Cer with a 19:0 acyl chain

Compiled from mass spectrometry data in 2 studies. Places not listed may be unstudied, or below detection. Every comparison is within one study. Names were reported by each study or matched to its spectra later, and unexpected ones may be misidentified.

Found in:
* epididymal adipose tissue (Mus musculus) [1 study]
* liver (Mus musculus) [1 study]
* skeletal muscle (Mus musculus) [1 study]